Title: Ubiquinol-cytochrome c reductase core protein 2 (UQCRC2) in Gallus gallus

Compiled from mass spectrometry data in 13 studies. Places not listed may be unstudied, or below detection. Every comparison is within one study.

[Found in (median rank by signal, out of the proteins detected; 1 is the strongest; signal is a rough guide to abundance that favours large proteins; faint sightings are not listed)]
* liver [#140 of 3300 (2 studies, 120 to 150)]
* DT40 cells [#270 of 5100 (2 studies, 220 to 320)]
* chondrogenic micromass culture [#300 of 5900 (1 study)]
* brain [#310 of 6300 (1 study)]
* skeletal muscle [#160 of 1000 (1 study)]
* bursa of Fabricius (Gallus gallus with Reticuloendotheliosis virus) [#390 of 5600 (1 study)]
* breast muscle [#160 of 840 (2 studies, 86 to 240)]
* midbrain [#490 of 5800 (1 study)]
* embryonic fibroblasts [#670 of 2300 (1 study)]

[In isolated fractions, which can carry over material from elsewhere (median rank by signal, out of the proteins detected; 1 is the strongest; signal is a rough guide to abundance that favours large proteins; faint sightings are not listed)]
* pectoralis major muscle, sarcoplasmic reticulum [#49 of 1700 (1 study)]

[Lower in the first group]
* day 15 vs day 1 of chondrogenic culture [chondrogenic micromass cultures from chicken embryonic limb bud chondroprogenitor cells]: 1.5x (n=3)
* day 6 vs day 1 of chondrogenic culture [chondrogenic micromass cultures from chicken embryonic limb bud chondroprogenitor cells]: 1.5x (n=3)

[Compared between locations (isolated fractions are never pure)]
* migrasomes (trypsin) vs cell body [Gallus gallus embryo cells]: 2.8x higher (n=2)